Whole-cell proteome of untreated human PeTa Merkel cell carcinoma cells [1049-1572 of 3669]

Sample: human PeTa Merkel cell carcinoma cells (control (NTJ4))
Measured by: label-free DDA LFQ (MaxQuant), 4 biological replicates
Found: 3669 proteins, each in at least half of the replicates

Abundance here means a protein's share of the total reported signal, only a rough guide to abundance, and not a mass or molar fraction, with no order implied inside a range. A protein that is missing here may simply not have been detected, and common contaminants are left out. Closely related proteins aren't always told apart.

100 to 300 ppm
ACO1, Cytoplasmic aconitate hydratase
ACSF2, Medium-chain acyl-CoA ligase ACSF2, mitochondrial
ACSL1, Long-chain-fatty-acid--CoA ligase 1
ACTR1A, Alpha-centractin
ADNP, Activity-dependent neuroprotector homeobox protein
ADSS2, Adenylosuccinate synthetase isozyme 2
AGK, Acylglycerol kinase, mitochondrial
AK3, GTP:AMP phosphotransferase AK3, mitochondrial
ANXA7, Annexin A7
AP1B1, AP-1 complex subunit beta-1
ARID1A, AT-rich interactive domain-containing protein 1A
ARL6IP5, PRA1 family protein 3
ASS1, Argininosuccinate synthase
ATP1B3, Sodium/potassium-transporting ATPase subunit beta-3
ATP5PF, ATP synthase peripheral stalk subunit F6, mitochondrial
ATP6V0D1, V-type proton ATPase subunit d 1
ATXN2L, Ataxin-2-like protein
BAG5, BAG family molecular chaperone regulator 5
BAG6, Large proline-rich protein BAG6
BCL11B, B-cell lymphoma/leukemia 11B
BLMH, Bleomycin hydrolase
BLVRA, Biliverdin reductase A
BRD4, Bromodomain-containing protein 4
CA9, Carbonic anhydrase 9
CAPNS1, Calpain small subunit 1
CAPZA2, F-actin-capping protein subunit alpha-2
CASK, Peripheral plasma membrane protein CASK
CAT, Catalase
CCDC47, PAT complex subunit CCDC47
CD2AP, CD2-associated protein
CD81, CD81 antigen
CDC42, Cell division control protein 42 homolog
CDK2, Cyclin-dependent kinase 2
CHAMP1, Chromosome alignment-maintaining phosphoprotein 1
CHCHD2/CHCHD2P9, Coiled-coil-helix-coiled-coil-helix domain-containing protein 2
CHMP4B, Charged multivesicular body protein 4b
CMAS, N-acylneuraminate cytidylyltransferase
CNP, 2',3'-cyclic-nucleotide 3'-phosphodiesterase
CNPY3, Protein canopy homolog 3
COLGALT1, Procollagen galactosyltransferase 1
COPE, Coatomer subunit epsilon
COPG2, Coatomer subunit gamma-2
CORO7, Coronin-7
CPNE1, Copine-1
CPPED1, Serine/threonine-protein phosphatase CPPED1
CPSF2, Cleavage and polyadenylation specificity factor subunit 2
CPSF3, Cleavage and polyadenylation specificity factor subunit 3
CRKL, Crk-like protein
CRNKL1, Crooked neck-like protein 1
CSNK2B, Casein kinase II subunit beta
CSTF1, Cleavage stimulation factor subunit 1
CUL2, Cullin-2
CUL3, Cullin-3
CUL4B, Cullin-4B
CYB5R2, NADH-cytochrome b5 reductase 2
CYFIP2, Cytoplasmic FMR1-interacting protein 2
DCPS, m7GpppX diphosphatase
DCTN1, Dynactin subunit 1
DDX19A, ATP-dependent RNA helicase DDX19A
DHTKD1, 2-oxoadipate dehydrogenase complex component E1
DIABLO, Diablo IAP-binding mitochondrial protein
DIS3, Exosome complex exonuclease RRP44
DNAJC8, DnaJ homolog subfamily C member 8
DPP3, Dipeptidyl peptidase 3
DTYMK, Thymidylate kinase
ECI1, Enoyl-CoA delta isomerase 1, mitochondrial
EEF1E1, Eukaryotic translation elongation factor 1 epsilon-1
EIF1, Eukaryotic translation initiation factor 1
EIF2A, Eukaryotic translation initiation factor 2A
EIF2S2, Eukaryotic translation initiation factor 2 subunit 2
EIF3G, Eukaryotic translation initiation factor 3 subunit G
EIF3J, Eukaryotic translation initiation factor 3 subunit J
ELAC2, Zinc phosphodiesterase ELAC protein 2
ELOC, Elongin-C
EML4, Echinoderm microtubule-associated protein-like 4
EPHX1, Epoxide hydrolase 1
EPM2AIP1, EPM2A-interacting protein 1
EPPK1, Epiplakin
ETF1, Eukaryotic peptide chain release factor subunit 1
ETFDH, Electron transfer flavoprotein-ubiquinone oxidoreductase, mitochondrial
FAF1, FAS-associated factor 1
FKBP2, Peptidyl-prolyl cis-trans isomerase FKBP2
FXR2, RNA-binding protein FXR2
GALK2, N-acetylgalactosamine kinase
GBE1, 1,4-alpha-glucan-branching enzyme
GMDS, GDP-mannose 4,6 dehydratase
GNAI2, Guanine nucleotide-binding protein G(i) subunit alpha-2
GNG8, Guanine nucleotide-binding protein G(I)/G(S)/G(O) subunit gamma-8
GON7, EKC/KEOPS complex subunit GON7
GOT1, Aspartate aminotransferase, cytoplasmic
GPHN, Gephyrin
GPS1, COP9 signalosome complex subunit 1
GSPT1/GSPT2, Eukaryotic peptide chain release factor GTP-binding subunit ERF3A
GSTO1, Glutathione S-transferase omega-1
GTPBP1, GTP-binding protein 1
H1-0, Histone H1.0
HAT1, Histone acetyltransferase type B catalytic subunit
HBS1L, HBS1-like protein
HDGFL2, Hepatoma-derived growth factor-related protein 2
HEBP2, Heme-binding protein 2
HEXB, Beta-hexosaminidase subunit beta
HIBADH, 3-hydroxyisobutyrate dehydrogenase, mitochondrial
HIBCH, 3-hydroxyisobutyryl-CoA hydrolase, mitochondrial
HINT2, Adenosine 5'-monophosphoramidase HINT2
HMGN5, High mobility group nucleosome-binding domain-containing protein 5
HNRNPH2, Heterogeneous nuclear ribonucleoprotein H2
HPF1, Histone PARylation factor 1
HSPA4L, Heat shock 70 kDa protein 4L
IDH1, Isocitrate dehydrogenase [NADP] cytoplasmic
IFI30, Gamma-interferon-inducible lysosomal thiol reductase
ILKAP, Integrin-linked kinase-associated serine/threonine phosphatase 2C
INSM1, Insulinoma-associated protein 1
IRF2BP1, Interferon regulatory factor 2-binding protein 1
IRF2BP2, Interferon regulatory factor 2-binding protein 2
ITGB1, Integrin beta-1
ITPA, Inosine triphosphate pyrophosphatase
KDM3B, Lysine-specific demethylase 3B
KIF5C, Kinesin heavy chain isoform 5C
KPNA6/KPNA5, Importin subunit alpha-7
LANCL1, Glutathione S-transferase LANCL1
LARP1, La-related protein 1
LPCAT1, Lysophosphatidylcholine acyltransferase 1
LSM4, U6 snRNA-associated Sm-like protein LSm4
MAPK1, Mitogen-activated protein kinase 1
MARCKS, Myristoylated alanine-rich C-kinase substrate
MCTS1, Malignant T-cell-amplified sequence 1
MIA3, Transport and Golgi organization protein 1 homolog
MOGS, Mannosyl-oligosaccharide glucosidase
MRI1, Methylthioribose-1-phosphate isomerase
MTHFD2, Bifunctional methylenetetrahydrofolate dehydrogenase/cyclohydrolase, mitochondrial
MYBBP1A, Myb-binding protein 1A
MYO5A, Unconventional myosin-Va
NAE1, NEDD8-activating enzyme E1 regulatory subunit
NAGK, N-acetyl-D-glucosamine kinase
NCKAP1, Nck-associated protein 1
NDUFA10, NADH dehydrogenase [ubiquinone] 1 alpha subcomplex subunit 10, mitochondrial
NDUFA8, NADH dehydrogenase [ubiquinone] 1 alpha subcomplex subunit 8
NDUFB9, NADH dehydrogenase [ubiquinone] 1 beta subcomplex subunit 9
NDUFV2, NADH dehydrogenase [ubiquinone] flavoprotein 2, mitochondrial
NELFCD, Negative elongation factor C/D
NHERF1, Na(+)/H(+) exchange regulatory cofactor NHE-RF1
NLN, Neurolysin, mitochondrial
NMT1, Glycylpeptide N-tetradecanoyltransferase 1
NSFL1C, NSFL1 cofactor p47
NT5DC1, 5'-nucleotidase domain-containing protein 1
NT5DC2, 5'-nucleotidase domain-containing protein 2
NUP214, Nuclear pore complex protein Nup214
NUP50, Nuclear pore complex protein Nup50
NUP54, Nucleoporin p54
NUP98, Nuclear pore complex protein Nup98-Nup96
P4HA1, Prolyl 4-hydroxylase subunit alpha-1
PABPC4, Polyadenylate-binding protein 4
PABPN1, Polyadenylate-binding protein 2
PADI2, Protein-arginine deiminase type-2
PCBP3, Poly(rC)-binding protein 3
PDAP1, 28 kDa heat- and acid-stable phosphoprotein
PDXK, Pyridoxal kinase
PDXP, Chronophin
PELP1, Proline-, glutamic acid- and leucine-rich protein 1
PFAS, Phosphoribosylformylglycinamidine synthase
PFDN5, Prefoldin subunit 5
PLS3, Plastin-3
POGLUT1, Protein O-glucosyltransferase 1
POLDIP3, Polymerase delta-interacting protein 3
PRKRA, Interferon-inducible double-stranded RNA-dependent protein kinase activator A
PRMT5, Protein arginine N-methyltransferase 5
PRPS1, Ribose-phosphate pyrophosphokinase 1
PSAT1, Phosphoserine aminotransferase
PSMB3, Proteasome subunit beta type-3
PSMB4, Proteasome subunit beta type-4
PSMD4, 26S proteasome non-ATPase regulatory subunit 4
PSMD7, 26S proteasome non-ATPase regulatory subunit 7
PTGR1, Prostaglandin reductase 1
QDPR, Dihydropteridine reductase
RAB21, Ras-related protein Rab-21
RAC1/RAC2, Ras-related C3 botulinum toxin substrate 1
RAD50, DNA repair protein RAD50
RBM10, RNA-binding protein 10
RBM26, RNA-binding protein 26
RCOR1, REST corepressor 1
RFC4, Replication factor C subunit 4
RFC5, Replication factor C subunit 5
RIF1, Telomere-associated protein RIF1
RING1, E3 ubiquitin-protein ligase RING1
RNF20, E3 ubiquitin-protein ligase BRE1A
RNPEP, Aminopeptidase B
RNPS1, RNA-binding protein with serine-rich domain 1
RPL13A/RPL13AP3, Large ribosomal subunit protein uL13
RPL15, Large ribosomal subunit protein eL15
RPL18A, Large ribosomal subunit protein eL20
RPL32, Large ribosomal subunit protein eL32
RPL34, Large ribosomal subunit protein eL34
RPRD2, Regulation of nuclear pre-mRNA domain-containing protein 2
RPS10/RPS10P5, Small ribosomal subunit protein eS10
RPS24, Small ribosomal subunit protein eS24
RPS6, Small ribosomal subunit protein eS6
RRBP1, Ribosome-binding protein 1
RRM2, Ribonucleoside-diphosphate reductase subunit M2
RTN3, Reticulon-3
SBDS, Ribosome maturation protein SBDS
SCAMP1, Secretory carrier-associated membrane protein 1
SEC11A, Signal peptidase complex catalytic subunit SEC11A
SEPTIN11, Septin-11
SEPTIN9, Septin-9
SERPINH1, Serpin H1
SF3B4, Splicing factor 3B subunit 4
SLC2A1, Solute carrier family 2, facilitated glucose transporter member 1
SMARCC2, SWI/SNF complex subunit SMARCC2
SMARCD2, SWI/SNF-related matrix-associated actin-dependent regulator of chromatin subfamily D member 2
SNRNP40, U5 small nuclear ribonucleoprotein 40 kDa protein
SON, Protein SON
SRP68, Signal recognition particle subunit SRP68
SRRM1, Serine/arginine repetitive matrix protein 1
SSR1, Translocon-associated protein subunit alpha
STAU1, Double-stranded RNA-binding protein Staufen homolog 1
STRBP, Spermatid perinuclear RNA-binding protein
STT3A, Dolichyl-diphosphooligosaccharide--protein glycosyltransferase subunit STT3A
SUCLA2, Succinate--CoA ligase [ADP-forming] subunit beta, mitochondrial
SUCLG1, Succinate--CoA ligase [ADP/GDP-forming] subunit alpha, mitochondrial
SUPT5H, Transcription elongation factor SPT5
TCOF1, Treacle protein
TFRC, Transferrin receptor protein 1
THOP1, Thimet oligopeptidase
THUMPD1, THUMP domain-containing protein 1
TIMM50, Mitochondrial import inner membrane translocase subunit TIM50
TKFC, Triokinase/FMN cyclase
TM9SF4, Transmembrane 9 superfamily member 4
TNPO2, Transportin-2
TPT1, Translationally-controlled tumor protein
TRMT10C, tRNA methyltransferase 10 homolog C
TRMT6, tRNA (adenine(58)-N(1))-methyltransferase non-catalytic subunit TRM6
TSN, Translin
TUBG1/TUBG2, Tubulin gamma-1 chain
UBE2L3/UBE2L5, Ubiquitin-conjugating enzyme E2 L3
UBXN1, UBX domain-containing protein 1
UBXN7, UBX domain-containing protein 7
UCHL5, Ubiquitin carboxyl-terminal hydrolase isozyme L5
VASP, Vasodilator-stimulated phosphoprotein
VPS4B, Vacuolar protein sorting-associated protein 4B
WDR82, WD repeat-containing protein 82
WRNIP1, ATPase WRNIP1
ZNF207, BUB3-interacting and GLEBS motif-containing protein ZNF207
ZNF638, Zinc finger protein 638

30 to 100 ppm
ABHD12, Lysophosphatidylserine lipase ABHD12
ACADM, Medium-chain specific acyl-CoA dehydrogenase, mitochondrial
ACOT1/ACOT2, Acyl-coenzyme A thioesterase 1
AGL, Glycogen debranching enzyme
AGO2, Protein argonaute-2
AHCYL1, S-adenosylhomocysteine hydrolase-like protein 1
AHNAK2, Protein AHNAK2
AIMP2, Aminoacyl tRNA synthase complex-interacting multifunctional protein 2
AKAP1, A-kinase anchor protein 1, mitochondrial
AKAP8L, A-kinase anchor protein 8-like
ALDH4A1, Delta-1-pyrroline-5-carboxylate dehydrogenase, mitochondrial
ANXA4, Annexin A4
AP1G1, AP-1 complex subunit gamma-1
AP1M1, AP-1 complex subunit mu-1
AP2M1, AP-2 complex subunit mu
AP3D1, AP-3 complex subunit delta-1
APEH, Acylamino-acid-releasing enzyme
APRT, Adenine phosphoribosyltransferase
ARG2, Arginase-2, mitochondrial
ARHGEF1, Rho guanine nucleotide exchange factor 1
ARHGEF2, Rho guanine nucleotide exchange factor 2
ARL3, ADP-ribosylation factor-like protein 3
ARMC1, Armadillo repeat-containing protein 1
ARPC3, Actin-related protein 2/3 complex subunit 3
ARPC5, Actin-related protein 2/3 complex subunit 5
ASCC3, Activating signal cointegrator 1 complex subunit 3
ASMTL, Probable bifunctional dTTP/UTP pyrophosphatase/methyltransferase protein
ASNS, Asparagine synthetase [glutamine-hydrolyzing]
ASRGL1, Isoaspartyl peptidase/L-asparaginase
ATP6V1H, V-type proton ATPase subunit H
B2M, Beta-2-microglobulin
BAX, Apoptosis regulator BAX
BCAP31, B-cell receptor-associated protein 31
BCKDHA, 2-oxoisovalerate dehydrogenase subunit alpha, mitochondrial
BDH1, D-beta-hydroxybutyrate dehydrogenase, mitochondrial
BOLA2, BolA-like protein 2
BPNT1, 3'(2'),5'-bisphosphate nucleotidase 1
BTF3, Transcription factor BTF3
CAB39, Calcium-binding protein 39
CADM4, Cell adhesion molecule 4
CALB1, Calbindin
CAMK2D, Calcium/calmodulin-dependent protein kinase type II subunit delta
CCDC6, Coiled-coil domain-containing protein 6
CDC73, Parafibromin
CDK11B/CDK11A, Cyclin-dependent kinase 11B
CDK4, Cyclin-dependent kinase 4
CDK5RAP3, CDK5 regulatory subunit-associated protein 3
CDKN1B, Cyclin-dependent kinase inhibitor 1B
CGGBP1, CGG triplet repeat-binding protein 1
CHCHD3, MICOS complex subunit MIC19
CHTOP, Chromatin target of PRMT1 protein
CLASP1, CLIP-associating protein 1
CLINT1, Clathrin interactor 1
CLTA, Clathrin light chain A
CMTR1, Cap-specific mRNA (nucleoside-2'-O-)-methyltransferase 1
CNPY1, Protein canopy homolog 1
COCH, Cochlin
COG3, Conserved oligomeric Golgi complex subunit 3
COPZ1, Coatomer subunit zeta-1
COQ6, Ubiquinone biosynthesis monooxygenase COQ6, mitochondrial
CORO1C, Coronin-1C
COX6A1, Cytochrome c oxidase subunit 6A1, mitochondrial
COX6C, Cytochrome c oxidase subunit 6C
CPD, Carboxypeptidase D
CPOX, Oxygen-dependent coproporphyrinogen-III oxidase, mitochondrial
CPSF7, Cleavage and polyadenylation specificity factor subunit 7
CPT2, Carnitine O-palmitoyltransferase 2, mitochondrial
CRABP2, Cellular retinoic acid-binding protein 2
CSDE1, Cold shock domain-containing protein E1
CSNK2A2, Casein kinase II subunit alpha'
CSTF2, Cleavage stimulation factor subunit 2
CTR9, RNA polymerase-associated protein CTR9 homolog
CTTN, Src substrate cortactin
CYB5A, Cytochrome b5
CYB5B, Cytochrome b5 type B
DBN1, Drebrin
DCTPP1, dCTP pyrophosphatase 1
DDAH2, Putative hydrolase DDAH2
DDB2, DNA damage-binding protein 2
DDX24, ATP-dependent RNA helicase DDX24
DDX50, ATP-dependent RNA helicase DDX50
DFFA, DNA fragmentation factor subunit alpha
DHX30, ATP-dependent RNA helicase DHX30
DNAJB11, DnaJ homolog subfamily B member 11
DNAJC11, DnaJ homolog subfamily C member 11
DRG1, Developmentally-regulated GTP-binding protein 1
DYNLT1, Dynein light chain Tctex-type 1
ECHDC1, Ethylmalonyl-CoA decarboxylase
EDF1, Endothelial differentiation-related factor 1
EIF2AK2, Interferon-induced, double-stranded RNA-activated protein kinase
EIF2B1, Translation initiation factor eIF2B subunit alpha
EIF2B4, Translation initiation factor eIF2B subunit delta
EIF4H, Eukaryotic translation initiation factor 4H
EIF6, Eukaryotic translation initiation factor 6
EMC1, ER membrane protein complex subunit 1
ENPP4, Bis(5'-adenosyl)-triphosphatase ENPP4
EPB41, Protein 4.1
ESRP1, Epithelial splicing regulatory protein 1
ESYT2, Extended synaptotagmin-2
EXOSC10, Exosome complex component 10
FAF2, FAS-associated factor 2
FAM50A, Protein FAM50A
FSD1, Fibronectin type III and SPRY domain-containing protein 1
FTH1, Ferritin heavy chain
FTL, Ferritin light chain
GAR1, H/ACA ribonucleoprotein complex subunit 1
GLB1, Beta-galactosidase
GNA11, Guanine nucleotide-binding protein subunit alpha-11
GNA13, Guanine nucleotide-binding protein subunit alpha-13
GNG4, Guanine nucleotide-binding protein G(I)/G(S)/G(O) subunit gamma-4
GRB2, Growth factor receptor-bound protein 2
GRPEL1, GrpE protein homolog 1, mitochondrial
GTF2F1, General transcription factor IIF subunit 1
GTF2F2, General transcription factor IIF subunit 2
GTF3C1, General transcription factor 3C polypeptide 1
GTF3C5, General transcription factor 3C polypeptide 5
HAGH, Hydroxyacylglutathione hydrolase, mitochondrial
HGS, Hepatocyte growth factor-regulated tyrosine kinase substrate
HNRNPLL, Heterogeneous nuclear ribonucleoprotein L-like
IDH3B, Isocitrate dehydrogenase [NAD] subunit beta, mitochondrial
IPO8, Importin-8
IST1, IST1 homolog
ITPR3, Inositol 1,4,5-trisphosphate-gated calcium channel ITPR3
JPT1, Jupiter microtubule associated homolog 1
JUP, Junction plakoglobin
KIF21A, Kinesin-like protein KIF21A
KPNA2, Importin subunit alpha-1
L2HGDH, L-2-hydroxyglutarate dehydrogenase, mitochondrial
LAMP2, Lysosome-associated membrane glycoprotein 2
LBR, Delta(14)-sterol reductase LBR
LCMT1, Leucine carboxyl methyltransferase 1
LIN7C/LIN7A, Protein lin-7 homolog C
LSM14A, Protein LSM14 homolog A
LSM7, U6 snRNA-associated Sm-like protein LSm7
LUC7L, Putative RNA-binding protein Luc7-like 1
MANF, Mesencephalic astrocyte-derived neurotrophic factor
MDC1, Mediator of DNA damage checkpoint protein 1
MDN1, Midasin
MPST, 3-mercaptopyruvate sulfurtransferase
MRE11, Double-strand break repair protein MRE11
MRPL12, Large ribosomal subunit protein bL12m
MRPL39, Large ribosomal subunit protein mL39
MRPL44, Large ribosomal subunit protein mL44
MYG1, MYG1 exonuclease
NAA10, N-alpha-acetyltransferase 10
NAT10, RNA cytidine acetyltransferase
NAXE, NAD(P)H-hydrate epimerase
NCAPD3, Condensin-2 complex subunit D3
NCAPG2, Condensin-2 complex subunit G2
NCLN, BOS complex subunit NCLN
NDUFA12, NADH dehydrogenase [ubiquinone] 1 alpha subcomplex subunit 12
NDUFB8, NADH dehydrogenase [ubiquinone] 1 beta subcomplex subunit 8, mitochondrial
NDUFS8, NADH dehydrogenase [ubiquinone] iron-sulfur protein 8, mitochondrial
NELFE, Negative elongation factor E
NOLC1, Nucleolar and coiled-body phosphoprotein 1
NOP9, Nucleolar protein 9
NUP160, Nuclear pore complex protein Nup160
NUP188, Nucleoporin NUP188
NXF1, Nuclear RNA export factor 1
OAT, Ornithine aminotransferase, mitochondrial
OCIAD1, OCIA domain-containing protein 1
OSBPL8, Oxysterol-binding protein-related protein 8
OSGEP, tRNA N6-adenosine threonylcarbamoyltransferase
OTUD6B, Deubiquitinase OTUD6B
PAF1, RNA polymerase II-associated factor 1 homolog
PAIP1, Polyadenylate-binding protein-interacting protein 1
PBRM1, Protein polybromo-1
PDHX, Pyruvate dehydrogenase protein X component, mitochondrial
PGM1, Phosphoglucomutase-1
PGRMC2, Membrane-associated progesterone receptor component 2
PHC2, Polyhomeotic-like protein 2
PIGS, GPI-anchor transamidase component PIGS
PLAA, Phospholipase A-2-activating protein
PLCG1, 1-phosphatidylinositol 4,5-bisphosphate phosphodiesterase gamma-1
PLOD3, Multifunctional procollagen lysine hydroxylase and glycosyltransferase LH3
PNPT1, Polyribonucleotide nucleotidyltransferase 1, mitochondrial
POFUT1, GDP-fucose protein O-fucosyltransferase 1
POLD2, DNA polymerase delta subunit 2
POR, NADPH--cytochrome P450 reductase
PPIF, Peptidyl-prolyl cis-trans isomerase F, mitochondrial
PPP1CA, Serine/threonine-protein phosphatase PP1-alpha catalytic subunit
PPP3CA, Protein phosphatase 3 catalytic subunit alpha
PPP4C, Serine/threonine-protein phosphatase 4 catalytic subunit
PPT1, Palmitoyl-protein thioesterase 1
PRKAR2A, cAMP-dependent protein kinase type II-alpha regulatory subunit
PSMB6, Proteasome subunit beta type-6
PSMD14, 26S proteasome non-ATPase regulatory subunit 14
PSME3, Proteasome activator complex subunit 3
PTCD3, Small ribosomal subunit protein mS39
PTPA, Serine/threonine-protein phosphatase 2A activator
PTPN1, Tyrosine-protein phosphatase non-receptor type 1
PTRHD1, Putative peptidyl-tRNA hydrolase PTRHD1
RAB8A, Ras-related protein Rab-8A
RANBP3, Ran-binding protein 3
RBBP9, Serine hydrolase RBBP9
RBM15, RNA-binding protein 15
RBM15B, Putative RNA-binding protein 15B
RBM17, Splicing factor 45
RBM27, RNA-binding protein 27
RBPJ, Recombining binding protein suppressor of hairless
RCC1, Regulator of chromosome condensation
RDH11, Retinol dehydrogenase 11
RFC1, Replication factor C subunit 1
RFC2, Replication factor C subunit 2
RFC3, Replication factor C subunit 3
RMND1, Required for meiotic nuclear division protein 1 homolog
RNF40, E3 ubiquitin-protein ligase BRE1B
RNMT, mRNA cap guanine-N(7) methyltransferase
RPL11, Large ribosomal subunit protein uL5
RPL19, Large ribosomal subunit protein eL19
RPL23A, Large ribosomal subunit protein uL23
RPL27A, Large ribosomal subunit protein uL15
RPL31, Large ribosomal subunit protein eL31
RPP30, Ribonuclease P protein subunit p30
RPRD1A, Regulation of nuclear pre-mRNA domain-containing protein 1A
RPS18, Small ribosomal subunit protein uS13
RPS23, Small ribosomal subunit protein uS12
RSL1D1, Ribosomal L1 domain-containing protein 1
RTN4, Reticulon-4
SARM1, NAD(+) hydrolase SARM1
SEC22B, Vesicle-trafficking protein SEC22b
SEH1L, Nucleoporin SEH1
SETD3, Actin-histidine N-methyltransferase
SF3B5, Splicing factor 3B subunit 5
SHMT1, Serine hydroxymethyltransferase, cytosolic
SLC1A5, Neutral amino acid transporter B(0)
SLC25A24, Mitochondrial adenyl nucleotide antiporter SLC25A24
SLIRP, SRA stem-loop-interacting RNA-binding protein, mitochondrial
SMARCB1, SWI/SNF-related matrix-associated actin-dependent regulator of chromatin subfamily B member 1
SMS, Spermine synthase
SNRPF, Small nuclear ribonucleoprotein F
SNX1, Sorting nexin-1
SPAG9, C-Jun-amino-terminal kinase-interacting protein 4
SRPRA, Signal recognition particle receptor subunit alpha
SSBP1, Single-stranded DNA-binding protein, mitochondrial
STK26, Serine/threonine-protein kinase 26
SUMO1/SUMO1P1, Small ubiquitin-related modifier 1
SUN1, SUN domain-containing protein 1
SYN2, Synapsin-2
TAC3, Tachykinin-3
TBCD, Tubulin-specific chaperone D
TBL1XR1, F-box-like/WD repeat-containing protein TBL1XR1
TERF2IP, Telomeric repeat-binding factor 2-interacting protein 1
TFG, Protein TFG
TIMM13, Mitochondrial import inner membrane translocase subunit Tim13
TIPRL, TIP41-like protein
TM9SF2, Transmembrane 9 superfamily member 2
TMED2, Transmembrane emp24 domain-containing protein 2
TMEM205, Transmembrane protein 205
TMEM33, Transmembrane protein 33
TMEM43, Transmembrane protein 43
TMX3, Protein disulfide-isomerase TMX3
TMX4, Thioredoxin-related transmembrane protein 4
TOP2A, DNA topoisomerase 2-alpha
TP53BP1, TP53-binding protein 1
TP53RK, EKC/KEOPS complex subunit TP53RK
TRAPPC4, Trafficking protein particle complex subunit 4
TRMT61A, tRNA (adenine(58)-N(1))-methyltransferase catalytic subunit TRMT61A
TRNT1, CCA tRNA nucleotidyltransferase 1, mitochondrial
TSNAX, Translin-associated protein X
TSR1, Pre-rRNA-processing protein TSR1 homolog
TUBB6, Tubulin beta-6 chain
TXNL1, Thioredoxin-like protein 1
UBQLN4, Ubiquilin-4
UBTF, Nucleolar transcription factor 1
UGP2, UTP--glucose-1-phosphate uridylyltransferase
UNC45A, Protein unc-45 homolog A
USP10, Ubiquitin carboxyl-terminal hydrolase 10
VCL, Vinculin
VIRMA, Protein virilizer homolog
VPS26A, Vacuolar protein sorting-associated protein 26A
VPS45, Vacuolar protein sorting-associated protein 45
WDHD1, WD repeat and HMG-box DNA-binding protein 1
WTAP, Pre-mRNA-splicing regulator WTAP
XAB2, Pre-mRNA-splicing factor SYF1
XPO7, Exportin-7
ZC3H14, Zinc finger CCCH domain-containing protein 14
ZMYND8, MYND-type zinc finger-containing chromatin reader ZMYND8
ZNF148, Zinc finger protein 148
ZNF326, DBIRD complex subunit ZNF326
ZW10, Centromere/kinetochore protein zw10 homolog